# Escherichia coli murR HTH-type transcriptional regulator MurR [P77245]

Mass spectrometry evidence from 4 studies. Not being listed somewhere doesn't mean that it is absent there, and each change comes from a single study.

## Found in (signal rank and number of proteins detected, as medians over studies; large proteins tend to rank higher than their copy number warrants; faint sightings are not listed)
cultured cells (Escherichia coli with Escherichia virus T7)  rank 1800 of 2700 (1 study)
cultured cells  rank 1700 of 2500 (2 studies, 1500 to 2000)

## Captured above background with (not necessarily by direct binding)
probe-labelled proteins enriched from live Escherichia coli K12 ΔpdxJ cells | PL5 probe enrichment vs DMSO | quantified only in PL5 (n=3)
probe-labelled proteins enriched from live Escherichia coli K12 ΔpdxJ cells | PL7 probe enrichment vs DMSO | quantified only in PL7 (n=3)
probe-labelled proteins enriched from live Escherichia coli K12 ΔpdxJ cells | PL8 probe enrichment vs DMSO | quantified only in PL8 (n=3)